NP_001231011.1, enoyl-[acyl-carrier-protein] reductase, mitochondrial, Sus scrofa

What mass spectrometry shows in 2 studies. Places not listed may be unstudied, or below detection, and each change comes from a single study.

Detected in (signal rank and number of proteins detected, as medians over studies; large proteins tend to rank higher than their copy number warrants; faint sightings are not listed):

  heart — rank 1200 of 1700 (1 study)
  muscle satellite cells — rank 1600 of 2700 (1 study)

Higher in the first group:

  differentiated vs proliferating, DMD [satellite cells isolated from skeletal muscle of 3-day-old pigs and expanded in culture]: 1.7-fold (n=4)